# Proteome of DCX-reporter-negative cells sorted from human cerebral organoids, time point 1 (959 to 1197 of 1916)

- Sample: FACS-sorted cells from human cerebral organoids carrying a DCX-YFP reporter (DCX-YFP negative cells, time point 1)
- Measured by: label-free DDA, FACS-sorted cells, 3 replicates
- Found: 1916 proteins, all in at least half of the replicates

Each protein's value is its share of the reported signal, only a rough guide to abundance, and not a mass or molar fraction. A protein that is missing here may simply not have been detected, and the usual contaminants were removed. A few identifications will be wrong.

- KRAS GTPase KRas [P01116]; 78 ppm
- GTF2F2 General transcription factor IIF subunit 2 [P13984]; 78 ppm
- RAC1/RAC2 Ras-related C3 botulinum toxin substrate 1 [P63000]; 78 ppm
- HARS1 Histidine--tRNA ligase, cytoplasmic [P12081]; 78 ppm
- SUMO1P1/SUMO1 Small ubiquitin-related modifier 5 [G2XKQ0]; 78 ppm
- HMGN1 Non-histone chromosomal protein HMG-14 [P05114]; 78 ppm
- GPX1 Glutathione peroxidase 1 [P07203]; 78 ppm
- RPL34 Large ribosomal subunit protein eL34 [P49207]; 78 ppm
- RPS15 Small ribosomal subunit protein uS19 [P62841]; 78 ppm
- DCTN1 Dynactin subunit 1 [Q14203]; 78 ppm
- BCAS2 Pre-mRNA-splicing factor SPF27 [O75934]; 77 ppm
- EIF3K Eukaryotic translation initiation factor 3 subunit K [Q9UBQ5]; 77 ppm
- ATP5F1D ATP synthase F(1) complex subunit delta, mitochondrial [P30049]; 77 ppm
- SELENOH Selenoprotein H [Q8IZQ5]; 77 ppm
- ME2 NAD-dependent malic enzyme, mitochondrial [P23368]; 77 ppm
- TFG Protein TFG [Q92734]; 76 ppm
- ABRACL Costars family protein ABRACL [Q9P1F3]; 76 ppm
- SMARCB1 SWI/SNF-related matrix-associated actin-dependent regulator of chromatin subfamily B member 1 [Q12824]; 76 ppm
- GSN Gelsolin [P06396]; 76 ppm
- DNAJB11 DnaJ homolog subfamily B member 11 [Q9UBS4]; 76 ppm
- FAM98B Protein FAM98B [Q52LJ0]; 76 ppm
- NDUFS1 NADH-ubiquinone oxidoreductase 75 kDa subunit, mitochondrial [P28331]; 76 ppm
- MPRIP Myosin phosphatase Rho-interacting protein [Q6WCQ1]; 75 ppm
- PSMB7 Proteasome subunit beta type-7 [Q99436]; 75 ppm
- HADHB Trifunctional enzyme subunit beta, mitochondrial [P55084]; 75 ppm
- TCEA1 Transcription elongation factor A protein 1 [P23193]; 75 ppm
- HTATSF1 17S U2 SnRNP complex component HTATSF1 [O43719]; 75 ppm
- RBM12 RNA-binding protein 12 [Q9NTZ6]; 75 ppm
- ARF4 ADP-ribosylation factor 4 [P18085]; 75 ppm
- CFDP1 Craniofacial development protein 1 [Q9UEE9]; 75 ppm
- USP14 Ubiquitin carboxyl-terminal hydrolase 14 [P54578]; 74 ppm
- SNRPF Small nuclear ribonucleoprotein F [P62306]; 74 ppm
- UBE2D2/UBE2D3 Ubiquitin-conjugating enzyme E2 D2 [P62837]; 73 ppm
- APRT Adenine phosphoribosyltransferase [P07741]; 73 ppm
- NT5DC2 5'-nucleotidase domain-containing protein 2 [Q9H857]; 73 ppm
- RAE1 mRNA export factor RAE1 [P78406]; 73 ppm
- CDK6 Cyclin-dependent kinase 6 [Q00534]; 73 ppm
- LSM3 U6 snRNA-associated Sm-like protein LSm3 [P62310]; 73 ppm
- KPNA3 Importin subunit alpha-4 [O00505]; 73 ppm
- GLYR1 Cytokine-like nuclear factor N-PAC [Q49A26]; 72 ppm
- RAD21 Double-strand-break repair protein rad21 homolog [O60216]; 72 ppm
- DDX42 ATP-dependent RNA helicase DDX42 [Q86XP3]; 72 ppm
- CHCHD3 MICOS complex subunit MIC19 [Q9NX63]; 72 ppm
- ENY2 Transcription and mRNA export factor ENY2 [Q9NPA8]; 72 ppm
- PSMD14 26S proteasome non-ATPase regulatory subunit 14 [O00487]; 72 ppm
- PFDN5 Prefoldin subunit 5 [Q99471]; 71 ppm
- PGRMC2 Membrane-associated progesterone receptor component 2 [O15173]; 71 ppm
- HSDL2 Hydroxysteroid dehydrogenase-like protein 2 [Q6YN16]; 71 ppm
- ACADVL Very long-chain specific acyl-CoA dehydrogenase, mitochondrial [P49748]; 71 ppm
- DCTPP1 dCTP pyrophosphatase 1 [Q9H773]; 71 ppm
- PPP1R8 Nuclear inhibitor of protein phosphatase 1 [Q12972]; 71 ppm
- PHF5A PHD finger-like domain-containing protein 5A [Q7RTV0]; 71 ppm
- CCDC124 Coiled-coil domain-containing protein 124 [Q96CT7]; 71 ppm
- ACADM Medium-chain specific acyl-CoA dehydrogenase, mitochondrial [P11310]; 70 ppm
- PRXL2A Peroxiredoxin-like 2A [Q9BRX8]; 70 ppm
- MAP2 Microtubule-associated protein 2 [P11137]; 70 ppm
- BZW1 eIF5-mimic protein 2 [Q7L1Q6]; 69 ppm
- CHAMP1 Chromosome alignment-maintaining phosphoprotein 1 [Q96JM3]; 69 ppm
- CFL2 Cofilin-2 [Q9Y281]; 69 ppm
- AHSA1 Activator of 90 kDa heat shock protein ATPase homolog 1 [O95433]; 69 ppm
- USP39 Ubiquitin carboxyl-terminal hydrolase 39 [Q53GS9]; 69 ppm
- COX5B Cytochrome c oxidase subunit 5B, mitochondrial [P10606]; 69 ppm
- MTAP S-methyl-5'-thioadenosine phosphorylase [Q13126]; 69 ppm
- NUP210 Nuclear pore membrane glycoprotein 210 [Q8TEM1]; 69 ppm
- EARS2 Nondiscriminating glutamyl-tRNA synthetase EARS2, mitochondrial [Q5JPH6]; 69 ppm
- FADS2 Acyl-CoA 6-desaturase [O95864]; 69 ppm
- POLD2 DNA polymerase delta subunit 2 [P49005]; 68 ppm
- FKBP1A Peptidyl-prolyl cis-trans isomerase FKBP1A [P62942]; 68 ppm
- EIF5 Eukaryotic translation initiation factor 5 [P55010]; 68 ppm
- SELENBP1 Methanethiol oxidase [Q13228]; 68 ppm
- PFKM ATP-dependent 6-phosphofructokinase, muscle type [P08237]; 68 ppm
- GATD3 Glutamine amidotransferase-like class 1 domain-containing protein 3, mitochondrial [P0DPI2]; 68 ppm
- SYNE2 Nesprin-2 [Q8WXH0]; 68 ppm
- NDUFA4 Cytochrome c oxidase subunit NDUFA4 [O00483]; 68 ppm
- PLD3 5'-3' exonuclease PLD3 [Q8IV08]; 68 ppm
- GMFB Glia maturation factor beta [P60983]; 68 ppm
- RRBP1 Ribosome-binding protein 1 [Q9P2E9]; 68 ppm
- HNRNPH2 Heterogeneous nuclear ribonucleoprotein H2 [P55795]; 67 ppm
- VAT1L Synaptic vesicle membrane protein VAT-1 homolog-like [Q9HCJ6]; 67 ppm
- LAMTOR3 Ragulator complex protein LAMTOR3 [Q9UHA4]; 67 ppm
- ATP6V1A V-type proton ATPase catalytic subunit A [P38606]; 67 ppm
- ERO1A ERO1-like protein alpha [Q96HE7]; 67 ppm
- PSMD12 26S proteasome non-ATPase regulatory subunit 12 [O00232]; 67 ppm
- NDUFS3 NADH dehydrogenase [ubiquinone] iron-sulfur protein 3, mitochondrial [O75489]; 67 ppm
- ADNP Activity-dependent neuroprotector homeobox protein [Q9H2P0]; 67 ppm
- PPM1G Protein phosphatase 1G [O15355]; 67 ppm
- YLPM1 YLP motif-containing protein 1 [P49750]; 66 ppm
- CSNK2A2 Casein kinase II subunit alpha' [P19784]; 66 ppm
- PPP4C Serine/threonine-protein phosphatase 4 catalytic subunit [P60510]; 66 ppm
- UBE2L3 Ubiquitin-conjugating enzyme E2 L3 [P68036]; 66 ppm
- SLC3A2 Amino acid transporter heavy chain SLC3A2 [P08195]; 66 ppm
- MT-CO2 Cytochrome c oxidase subunit 2 [P00403]; 66 ppm
- UBE2I SUMO-conjugating enzyme UBC9 [P63279]; 66 ppm
- COPG2 Coatomer subunit gamma-2 [Q9UBF2]; 66 ppm
- LSM14A Protein LSM14 homolog A [Q8ND56]; 66 ppm
- NAMPT Nicotinamide phosphoribosyltransferase [P43490]; 65 ppm
- RNPS1 RNA-binding protein with serine-rich domain 1 [Q15287]; 65 ppm
- RIDA 2-iminobutanoate/2-iminopropanoate deaminase [P52758]; 65 ppm
- SSBP1 Single-stranded DNA-binding protein, mitochondrial [Q04837]; 65 ppm
- DBNL Drebrin-like protein [Q9UJU6]; 65 ppm
- PSMD5 26S proteasome non-ATPase regulatory subunit 5 [Q16401]; 65 ppm
- FARSA Phenylalanine--tRNA ligase alpha subunit [Q9Y285]; 65 ppm
- RCC1 Regulator of chromosome condensation [P18754]; 65 ppm
- CTSC Dipeptidyl peptidase 1 [P53634]; 65 ppm
- PDS5A Sister chromatid cohesion protein PDS5 homolog A [Q29RF7]; 65 ppm
- ARF5 ADP-ribosylation factor 5 [P84085]; 64 ppm
- PRKAR1A cAMP-dependent protein kinase type I-alpha regulatory subunit [P10644]; 64 ppm
- KDM1A Lysine-specific histone demethylase 1A [O60341]; 64 ppm
- PRPF4 U4/U6 small nuclear ribonucleoprotein Prp4 [O43172]; 64 ppm
- HUWE1 E3 ubiquitin-protein ligase HUWE1 [Q7Z6Z7]; 64 ppm
- HSPA4L Heat shock 70 kDa protein 4L [O95757]; 64 ppm
- ATP1A3 Sodium/potassium-transporting ATPase subunit alpha-3 [P13637]; 64 ppm
- MAP2K1/MAP2K2 Dual specificity mitogen-activated protein kinase kinase 1 [Q02750]; 64 ppm
- CZIB CXXC motif containing zinc binding protein [Q9NWV4]; 64 ppm
- UQCRB Cytochrome b-c1 complex subunit 7 [P14927]; 64 ppm
- ISOC1 Isochorismatase domain-containing protein 1 [Q96CN7]; 64 ppm
- CDV3 Protein CDV3 homolog [Q9UKY7]; 64 ppm
- SNX2 Sorting nexin-2 [O60749]; 63 ppm
- AP3S1 AP-3 complex subunit sigma-1 [Q92572]; 63 ppm, detected in 2 of 3
- ADSS2 Adenylosuccinate synthetase isozyme 2 [P30520]; 63 ppm
- DDT/DDTL D-dopachrome decarboxylase [P30046]; 63 ppm
- PPT1 Palmitoyl-protein thioesterase 1 [P50897]; 62 ppm
- RNF2 E3 ubiquitin-protein ligase RING2 [Q99496]; 62 ppm
- BOLA2 BolA-like protein 2 [Q9H3K6]; 62 ppm
- MTREX Exosome RNA helicase MTR4 [P42285]; 62 ppm
- PPP1CC Serine/threonine-protein phosphatase PP1-gamma catalytic subunit [P36873]; 62 ppm
- RFC2 Replication factor C subunit 2 [P35250]; 62 ppm
- FOXK1 Forkhead box protein K1 [P85037]; 62 ppm
- EMD Emerin [P50402]; 61 ppm
- RPL36A/RPL36AL Large ribosomal subunit protein eL42 [P83881]; 61 ppm
- BCAT1 Branched-chain-amino-acid aminotransferase, cytosolic [P54687]; 61 ppm
- DHCR24 Delta(24)-sterol reductase [Q15392]; 61 ppm
- IPO9 Importin-9 [Q96P70]; 61 ppm
- TIA1 Cytotoxic granule associated RNA binding protein TIA1 [P31483]; 61 ppm
- PBDC1 Protein PBDC1 [Q9BVG4]; 61 ppm
- VRK1 Serine/threonine-protein kinase VRK1 [Q99986]; 61 ppm
- FUBP3 Far upstream element-binding protein 3 [Q96I24]; 61 ppm
- DPP3 Dipeptidyl peptidase 3 [Q9NY33]; 60 ppm
- SNX6 Sorting nexin-6 [Q9UNH7]; 60 ppm
- APEH Acylamino-acid-releasing enzyme [P13798]; 60 ppm
- SMCHD1 Structural maintenance of chromosomes flexible hinge domain-containing protein 1 [A6NHR9]; 60 ppm
- LAP3 Cytosol aminopeptidase [P28838]; 60 ppm
- PRPF6 Pre-mRNA-processing factor 6 [O94906]; 60 ppm
- LSM6 U6 snRNA-associated Sm-like protein LSm6 [P62312]; 60 ppm
- CASP3 Caspase-3 [P42574]; 60 ppm
- AKAP12 A-kinase anchor protein 12 [Q02952]; 60 ppm
- AP2A1 AP-2 complex subunit alpha-1 [O95782]; 60 ppm
- ACO1 Cytoplasmic aconitate hydratase [P21399]; 60 ppm
- CSRP2 Cysteine and glycine-rich protein 2 [Q16527]; 59 ppm
- SERPINB7 Serpin B7 [O75635]; 59 ppm, detected in 2 of 3
- UBA3 NEDD8-activating enzyme E1 catalytic subunit [Q8TBC4]; 59 ppm
- CKAP5 Cytoskeleton-associated protein 5 [Q14008]; 59 ppm
- CYCS Cytochrome c [P99999]; 59 ppm
- SLC25A11 Mitochondrial 2-oxoglutarate/malate carrier protein [Q02978]; 59 ppm
- UBXN1 UBX domain-containing protein 1 [Q04323]; 58 ppm
- PHF6 PHD finger protein 6 [Q8IWS0]; 58 ppm
- HDGFL2 Hepatoma-derived growth factor-related protein 2 [Q7Z4V5]; 58 ppm
- TWF2 Twinfilin-2 [Q6IBS0]; 58 ppm
- BAZ1B Tyrosine-protein kinase BAZ1B [Q9UIG0]; 58 ppm
- BRD4 Bromodomain-containing protein 4 [O60885]; 58 ppm
- LONP1 Lon protease homolog, mitochondrial [P36776]; 58 ppm
- XPNPEP1 Xaa-Pro aminopeptidase 1 [Q9NQW7]; 58 ppm
- GSR Glutathione reductase, mitochondrial [P00390]; 57 ppm
- KPNA6/KPNA5/KPNA1 Importin subunit alpha-7 [O60684]; 57 ppm
- TYMS Thymidylate synthase [P04818]; 57 ppm
- DIABLO Diablo IAP-binding mitochondrial protein [Q9NR28]; 57 ppm
- BTF3L4 Transcription factor BTF3 homolog 4 [Q96K17]; 57 ppm
- DLST Dihydrolipoyllysine-residue succinyltransferase component of 2-oxoglutarate dehydrogenase complex, mitochondrial [P36957]; 57 ppm
- COPS3 COP9 signalosome complex subunit 3 [Q9UNS2]; 57 ppm
- NHERF1 Na(+)/H(+) exchange regulatory cofactor NHE-RF1 [O14745]; 57 ppm
- MYDGF Myeloid-derived growth factor [Q969H8]; 56 ppm
- EIF3E Eukaryotic translation initiation factor 3 subunit E [P60228]; 56 ppm
- PFDN4 Prefoldin subunit 4 [Q9NQP4]; 56 ppm
- ARPC3 Actin-related protein 2/3 complex subunit 3 [O15145]; 56 ppm
- BUD31 Protein BUD31 homolog [P41223]; 56 ppm
- SCFD1 Sec1 family domain-containing protein 1 [Q8WVM8]; 55 ppm
- PAPSS1 Bifunctional 3'-phosphoadenosine 5'-phosphosulfate synthase 1 [O43252]; 55 ppm
- UBE2K Ubiquitin-conjugating enzyme E2 K [P61086]; 55 ppm
- AK4 Adenylate kinase 4, mitochondrial [P27144]; 55 ppm
- ABCF1 ATP-binding cassette sub-family F member 1 [Q8NE71]; 55 ppm
- SLC25A1 Tricarboxylate transport protein, mitochondrial [P53007]; 55 ppm
- GRN Progranulin [P28799]; 55 ppm
- CAPNS1 Calpain small subunit 1 [P04632]; 55 ppm
- ECI2 Enoyl-CoA delta isomerase 2 [O75521]; 54 ppm
- TAGLN2 Transgelin-2 [P37802]; 54 ppm
- OGA Protein O-GlcNAcase [O60502]; 54 ppm
- RPL28 Large ribosomal subunit protein eL28 [P46779]; 54 ppm
- WDR82 WD repeat-containing protein 82 [Q6UXN9]; 54 ppm
- NIT2 Omega-amidase NIT2 [Q9NQR4]; 54 ppm, detected in 2 of 3
- PRCP Lysosomal Pro-X carboxypeptidase [P42785]; 54 ppm
- TIMM13 Mitochondrial import inner membrane translocase subunit Tim13 [Q9Y5L4]; 54 ppm
- LMAN2 Vesicular integral-membrane protein VIP36 [Q12907]; 54 ppm
- SRP54 Signal recognition particle subunit SRP54 [P61011]; 53 ppm
- NUCKS1 Nuclear ubiquitous casein and cyclin-dependent kinase substrate 1 [Q9H1E3]; 53 ppm
- CPNE3 Copine-3 [O75131]; 53 ppm
- SEC13 Protein SEC13 homolog [P55735]; 53 ppm
- ENOPH1 Enolase-phosphatase E1 [Q9UHY7]; 53 ppm
- DNAJB1 DnaJ homolog subfamily B member 1 [P25685]; 53 ppm
- XRN2 5'-3' exoribonuclease 2 [Q9H0D6]; 53 ppm
- RAB21 Ras-related protein Rab-21 [Q9UL25]; 53 ppm
- MRPL12 Large ribosomal subunit protein bL12m [P52815]; 53 ppm
- GLUL Glutamine synthetase [P15104]; 53 ppm
- SUCLA2 Succinate--CoA ligase [ADP-forming] subunit beta, mitochondrial [Q9P2R7]; 53 ppm
- DDX50 ATP-dependent RNA helicase DDX50 [Q9BQ39]; 53 ppm
- U2SURP U2 snRNP-associated SURP motif-containing protein [O15042]; 53 ppm
- CDC37 Hsp90 co-chaperone Cdc37 [Q16543]; 52 ppm
- DKC1 H/ACA ribonucleoprotein complex subunit DKC1 [O60832]; 52 ppm
- SEPTIN6 Septin-6 [Q14141]; 52 ppm
- CTNND1 Catenin delta-1 [O60716]; 51 ppm
- PDAP1 28 kDa heat- and acid-stable phosphoprotein [Q13442]; 51 ppm
- GTF2F1 General transcription factor IIF subunit 1 [P35269]; 51 ppm
- TXNDC12 Thioredoxin domain-containing protein 12 [O95881]; 51 ppm
- NCALD Neurocalcin-delta [P61601]; 51 ppm
- DYNC1LI2 Cytoplasmic dynein 1 light intermediate chain 2 [O43237]; 51 ppm
- RAB1B Ras-related protein Rab-1B [Q9H0U4]; 51 ppm
- TRIM2 Tripartite motif-containing protein 2 [Q9C040]; 50 ppm
- ZNF789 Zinc finger protein 789 [Q5FWF6]; 50 ppm
- PLRG1 Pleiotropic regulator 1 [O43660]; 50 ppm
- PPP2R2A Serine/threonine-protein phosphatase 2A 55 kDa regulatory subunit B alpha isoform [P63151]; 50 ppm
- ACAT1 Acetyl-CoA acetyltransferase, mitochondrial [P24752]; 50 ppm
- FCGBP IgGFc-binding protein [Q9Y6R7]; 50 ppm
- SAP18 Histone deacetylase complex subunit SAP18 [O00422]; 50 ppm
- NAE1 NEDD8-activating enzyme E1 regulatory subunit [Q13564]; 50 ppm
- FAF2 FAS-associated factor 2 [Q96CS3]; 50 ppm
- CNPY3 Protein canopy homolog 3 [Q9BT09]; 50 ppm
- EIF5B Eukaryotic translation initiation factor 5B [O60841]; 50 ppm
- SELENOF Selenoprotein F [O60613]; 50 ppm
- GFPT1 Glutamine--fructose-6-phosphate aminotransferase [isomerizing] 1 [Q06210]; 50 ppm
- AIMP2 Aminoacyl tRNA synthase complex-interacting multifunctional protein 2 [Q13155]; 50 ppm
- YTHDF2 YTH domain-containing family protein 2 [Q9Y5A9]; 50 ppm
- ARHGAP1 Rho GTPase-activating protein 1 [Q07960]; 50 ppm
- TOP2A DNA topoisomerase 2-alpha [P11388]; 49 ppm
- PPID Peptidyl-prolyl cis-trans isomerase D [Q08752]; 49 ppm
- PLPBP Pyridoxal phosphate homeostasis protein [O94903]; 49 ppm
- AIMP1 Aminoacyl tRNA synthase complex-interacting multifunctional protein 1 [Q12904]; 49 ppm
- NPC1 NPC intracellular cholesterol transporter 1 [O15118]; 49 ppm
- DDAH1 N(G),N(G)-dimethylarginine dimethylaminohydrolase 1 [O94760]; 49 ppm
- UHRF2 E3 ubiquitin-protein ligase UHRF2 [Q96PU4]; 49 ppm
- GET3 ATPase GET3 [O43681]; 49 ppm